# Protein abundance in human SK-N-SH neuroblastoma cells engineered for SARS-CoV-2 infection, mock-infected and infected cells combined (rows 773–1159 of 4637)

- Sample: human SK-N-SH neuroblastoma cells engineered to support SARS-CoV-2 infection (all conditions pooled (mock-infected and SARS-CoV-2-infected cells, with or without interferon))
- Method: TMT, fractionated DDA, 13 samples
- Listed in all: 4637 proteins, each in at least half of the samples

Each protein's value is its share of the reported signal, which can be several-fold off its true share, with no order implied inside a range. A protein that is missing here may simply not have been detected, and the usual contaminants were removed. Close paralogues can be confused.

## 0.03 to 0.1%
Gene	Accession	Organism
9b	P0DTD2	Severe acute respiratory syndrome coronavirus 2
ADRM1	Q16186	Homo sapiens
AIP	O00170	Homo sapiens
AKR1A1	P14550	Homo sapiens
BUB3	O43684	Homo sapiens
CAMK2D	Q13557	Homo sapiens
CLTA	P09496	Homo sapiens
CMPK1	P30085	Homo sapiens
COPS4	Q9BT78	Homo sapiens
CRABP1	P29762	Homo sapiens
CSE1L	P55060	Homo sapiens
DDX17	Q92841	Homo sapiens
DDX23	Q9BUQ8	Homo sapiens
DNAJA1	P31689	Homo sapiens
DNM2	P50570	Homo sapiens
EIF3H	O15372	Homo sapiens
EIF3L	Q9Y262	Homo sapiens
ELOB	Q15370	Homo sapiens
ESD	P10768	Homo sapiens
FKBP3	Q00688	Homo sapiens
GAP43	P17677	Homo sapiens
H1-0	P07305	Homo sapiens
H2BC21/H2BC3/H2BC17/…	Q16778	Homo sapiens
HMGN2	P05204	Homo sapiens
IARS1	P41252	Homo sapiens
ILK	Q13418	Homo sapiens
ITGAV	P06756	Homo sapiens
LARP1	Q6PKG0	Homo sapiens
LMCD1	Q9NZU5	Homo sapiens
LTA4H	P09960	Homo sapiens
MAGED2	Q9UNF1	Homo sapiens
MRPL15	Q9P015	Homo sapiens
MYBBP1A	Q9BQG0	Homo sapiens
MYDGF	Q969H8	Homo sapiens
NANS	Q9NR45	Homo sapiens
NOP56	O00567	Homo sapiens
NSFL1C	Q9UNZ2	Homo sapiens
OPA1	O60313	Homo sapiens
PDLIM5	Q96HC4	Homo sapiens
PFDN2	Q9UHV9	Homo sapiens
PFKM	P08237	Homo sapiens
PFN2	C9J0J7	Homo sapiens
PGLS	O95336	Homo sapiens
PGM3	O95394	Homo sapiens
PHPT1	Q9NRX4	Homo sapiens
PITRM1	Q5JRX3	Homo sapiens
PPID	Q08752	Homo sapiens
PPP1CB	P62140	Homo sapiens
PRDX3	P30048	Homo sapiens
PRDX4	Q13162	Homo sapiens
PSMA2	P25787	Homo sapiens
PSMB1	P20618	Homo sapiens
PSPC1	Q8WXF1	Homo sapiens
RAE1	P78406	Homo sapiens
RBM25	P49756	Homo sapiens
RBP1	P09455	Homo sapiens
RCC1	P18754	Homo sapiens
RPL18A	Q02543	Homo sapiens
RPL19	P84098	Homo sapiens
RPL27	P61353	Homo sapiens
RPL34	P49207	Homo sapiens
RPS15	P62841	Homo sapiens
RPS15A	P62244	Homo sapiens
RPS18	P62269	Homo sapiens
RPS21	P63220	Homo sapiens
S100A10	P60903	Homo sapiens
SAP18	O00422	Homo sapiens
SART3	Q15020	Homo sapiens
SCG2	P13521	Homo sapiens
SFXN3	Q9BWM7	Homo sapiens
SH3BGRL	O75368	Homo sapiens
SH3BGRL3	Q9H299	Homo sapiens
SH3GLB1	Q9Y371	Homo sapiens
SH3PXD2B	A1X283	Homo sapiens
SLC25A13	Q9UJS0	Homo sapiens
SNRPA	P09012	Homo sapiens
SUGT1	Q9Y2Z0	Homo sapiens
SUMO2	P61956	Homo sapiens
TBCB	Q99426	Homo sapiens
TCEA1	P23193	Homo sapiens
TOMM34	Q15785	Homo sapiens
TOR1AIP1	Q5JTV8	Homo sapiens
TRIM25	Q14258	Homo sapiens
TSFM	P43897	Homo sapiens
TTC1	Q99614	Homo sapiens
TXLNA	P40222	Homo sapiens
UBTF	P17480	Homo sapiens
VAPB	O95292	Homo sapiens
VAT1	Q99536	Homo sapiens

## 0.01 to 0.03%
Symbol	Accession
ABCF2	Q9UG63
ACADM	P11310
ACAT2	Q9BWD1
ACBD3	Q9H3P7
ACO1	P21399
ACP1	P24666
ACTL6A	O96019
ACTR1A	P61163
AFG3L2	Q9Y4W6
AIMP2	Q13155
ALDH2	P05091
AMPD2	Q01433
ANP32B	Q92688
ANXA11	P50995
ANXA7	P20073
AP1M1	Q9BXS5
AP2M1	Q96CW1
APMAP	Q9HDC9
ARHGAP1	Q07960
ARPC1B	O15143
ATP5PF	P18859
ATP6V1A	P38606
ATRX	P46100
ATXN2	Q99700
BAG2	O95816
BAZ1B	Q9UIG0
BGN	P21810
BLVRA	P53004
BOLA2	Q9H3K6
BPNT1	O95861
BZW1	Q7L1Q6
BZW2	Q9Y6E2
C1QBP	Q07021
CAPN2	P17655
CAV1	Q03135
CCAR1	Q8IX12
CCDC25	Q86WR0
CD44	P16070
CD59	P13987
CDK1	P06493
CDK5	Q00535
CDV3	Q9UKY7
CHMP4B	Q9H444
CHORDC1	Q9UHD1
CIAPIN1	Q6FI81
CLIP2	Q9UDT6
CNPY2	Q9Y2B0
COMT	P21964
CORO1B	Q9BR76
CPSF6	Q16630
CPT1A	P50416
CRMP1	Q14194
CRYZ	Q08257
CS	O75390
CSNK2A1/CSNK2A3	P68400
CSNK2B	P67870
CSRP2	Q16527
CTBP1	Q13363
CZIB	Q9NWV4
DAZAP1	Q96EP5
DDB1	Q16531
DDT/DDTL	P30046
DDX27	Q96GQ7
DKC1	O60832
DNAJC3	Q13217
DNM1L	O00429
DPP3	Q9NY33
DTYMK	P23919
DUT	P33316
DYNC1I2	Q13409
DYNC1LI1	Q9Y6G9
DYNC1LI2	O43237
EGFR	P00533
EIF1AX/EIF1AY	P47813
EIF2A	Q9BY44
EIF3E	P60228
EIF3J	O75822
EIF4A3	P38919
EIF4G2	P78344
EIF4H	Q15056
ELOA	Q14241
ELOC	Q15369
EMD	P50402
ENO2	P09104
ERP44	Q9BS26
ESYT1	Q9BSJ8
ETFA	P13804
ETFB	P38117
EXOSC10	Q01780
FABP5	Q01469
FAM114A1	Q8IWE2
FARSB	Q9NSD9
FERMT2	Q96AC1
FHL2	Q14192
FILIP1L	Q4L180
GAA	P10253
GALNT2	Q10471
GATD3	P0DPI2
GDI1	P31150
GFPT1	Q06210
GGH	Q92820
GIGYF2	Q6Y7W6
GLS	O94925
GNB1	P62873
GNL1	P36915
GNS	P15586
GOLGB1	Q14789
GPX1	P07203
GRHPR	Q9UBQ7
GSS	P48637
GSTK1	Q9Y2Q3
GTF2F1	P35269
GTPBP4	Q9BZE4
H2AC14/H2AC12/H2AC18/…	Q99878
H2AX	P16104
H3-3A	P84243
HADH	Q16836
HDGFL2	Q7Z4V5
HMGA2	P52926
HMGN1	P05114
HNRNPH2	P55795
HPRT1	P00492
HSDL2	Q6YN16
IDH3A	P50213
IGF2BP2	Q9Y6M1
IKBIP	Q70UQ0
IPO7	O95373
IST1	P53990
ITGA1	P56199
ITGB5	P18084
ITPA	Q9BY32
JPT2	Q9H910
KIF21A	Q7Z4S6
KIF2A	O00139
LPP	Q93052
LRRFIP1	Q32MZ4
M6PR	P20645
MAPK1	P28482
MAT2B	Q9NZL9
MBNL1	Q9NR56
ME2	P23368
METAP1	P53582
MIA3	Q5JRA6
MOGS	Q13724
MPHOSPH10	O00566
MPRIP	Q6WCQ1
MRC2	Q9UBG0
MRPL11	Q9Y3B7
MRPS5	P82675
MRPS7	Q9Y2R9
MRPS9	P82933
MSH2	P43246
MTA2	O94776
MYCBP	Q99417
MYEF2	Q9P2K5
MYO1D	O94832
NAA50	Q9GZZ1
NDUFA4	O00483
NDUFB10	O96000
NDUFS1	P28331
NEFM	P07197
NFKB1	P19838
NIFK	Q9BYG3
NIPSNAP2	O75323
NOP58	Q9Y2X3
NPC2	P61916
NQO1	P15559
NUCB1	Q02818
NUDT21	O43809
NUP214	P35658
NUP62	P37198
NUP93	Q8N1F7
NUTF2	P61970
OAT	P04181
OCIAD1	Q9NX40
OGDH	Q02218
OTUB1	Q96FW1
P3H1	Q32P28
P3H3	Q8IVL6
PABPN1	Q86U42
PAPSS2	O95340
PBDC1	Q9BVG4
PCNP	Q8WW12
PDHA1	P08559
PEPD	P12955
PGAM5	Q96HS1
PGM2	Q96G03
PGRMC1	O00264
PHF6	Q8IWS0
PIN4	Q9Y237
PITPNA	Q00169
PITPNB	P48739
PLIN2	Q99541
PLOD1	Q02809
PNN	Q9H307
PPA2	Q9H2U2
PPIF	P30405
PPIL3	Q9H2H8
PPME1	Q9Y570
PPP2CA	P67775
PPP5C	P53041
PREP	P48147
PRKAR1A	P10644
PRKAR2A	P13861
PRPF3	O43395
PSMA4	P25789
PSMB2	P49721
PSMB4	P28070
PSMB5	P28074
PSMD12	O00232
PSMD13	Q9UNM6
PSMD6	Q15008
PSMD7	P51665
PSMD9	O00233
PTK7	Q13308
PXN	P49023
PYCR2	Q96C36
PYGL	P06737
QKI	Q96PU8
RAB11B/RAB11A	Q15907
RAP1B/RAP1BL	P61224
RBM10	P98175
RBM12	Q9NTZ6
RBM26	Q5T8P6
RBM3	P98179
RBM4/RBM4B	Q9BWF3
RCN2	Q14257
RNF20	Q5VTR2
RNMT	O43148
RO60	P10155
RPA1	P27694
RPL26	P61254
RPL29	P47914
RPL36	Q9Y3U8
RPL37A	P61513
RRP12	Q5JTH9
S100A11	P31949
SART1	O43290
SCAMP3	O14828
SCFD1	Q8WVM8
SDHA	P31040
SDHB	P21912
SEC13	P55735
SEC23IP	Q9Y6Y8
SF1	Q15637
SFXN1	Q9H9B4
SGTA	O43765
SLC25A3	Q00325
SLIRP	Q9GZT3
SMARCA4	P51532
SMC4	Q9NTJ3
SNRPA1	P09661
SNU13	P55769
SNX2	O60749
SON	P18583
SORD	Q00796
SRP54	P61011
SRRM1	Q8IYB3
SRSF3	P84103
SRSF6	Q13247
SRSF9	Q13242
SUCLG1	P53597
SYNPO	Q8N3V7
TARDBP	Q13148
TGFB1I1	O43294
THOP1	P52888
TIMM44	O43615
TJP1	Q07157
TLN2	Q9Y4G6
TNPO1	Q92973
TRA2B	P62995
TRAP1	Q12931
TRMT10C	Q7L0Y3
TSG101	Q99816
TUBB2A	Q13885
TUBB6	Q9BUF5
TXNDC12	O95881
TXNL1	O43396
U2AF1	Q01081
U2SURP	O15042
UBE2N	P61088
UCHL5	Q9Y5K5
UFD1	Q92890
UQCRB	P14927
UQCRFS1/UQCRFS1P1	P47985
USP7	Q93009
UTP14A	Q9BVJ6
WASHC2A	Q641Q2
XPNPEP1	Q9NQW7
YKT6	O15498
YTHDF3	Q7Z739
YWHAB	P31946
YWHAH	Q04917
ZC3HAV1	Q7Z2W4
ZFR	Q96KR1
ZNF326	Q5BKZ1
ZPR1	O75312
ZRANB2	O95218